CD151 Tetraspanin, Sus scrofa

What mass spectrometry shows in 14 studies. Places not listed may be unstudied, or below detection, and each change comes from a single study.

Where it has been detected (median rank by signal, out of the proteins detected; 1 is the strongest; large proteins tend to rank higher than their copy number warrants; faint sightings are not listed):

pituitary gland: #370 of 6400 (1 study)
duodenum: #670 of 3500 (1 study)
anterior pituitary cells: #1100 of 6400 (1 study)
pancreatic ductal organoids: #1200 of 8300 (1 study)
cecum: #850 of 3500 (1 study)
proximal colon: #1100 of 3500 (1 study)
longissimus dorsi muscle: #1300 of 5100 (1 study)
stomach pylorus: #1100 of 3000 (1 study)
breast: #990 of 2200 (1 study)
distal colon: #1200 of 3200 (1 study)
stomach fundus: #1100 of 2400 (1 study)
pancreas: #1800 of 6900 (1 study)
glomerulus: #820 of 1400 (1 study)
jejunum: #1400 of 3500 (1 study)
endometrium: #1800 of 5100 (1 study)
granulosa cells: #1500 of 3100 (1 study)
IPEC-J2 cells (Sus scrofa with Salmonella enterica): #1200 of 2100 (1 study)
left atrium: #2200 of 5200 (1 study)
right ventricle: #2300 of 5000 (1 study)
right atrium: #2300 of 5200 (1 study)
left ventricle: #2400 of 5000 (1 study)
lung: #2800 of 6100 (1 study)

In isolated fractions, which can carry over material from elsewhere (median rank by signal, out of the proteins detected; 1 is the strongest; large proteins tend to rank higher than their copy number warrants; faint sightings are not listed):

gastric parietal cells, tubulovesicles: #560 of 2400 (1 study)
gastric parietal cells, stimulation-associated vesicles: #590 of 2400 (1 study)

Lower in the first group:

6 months vs 0 months old, large-body Lijiang pigs — longissimus dorsi muscle of large-body Lijiang pigs — 2.3x (n=3)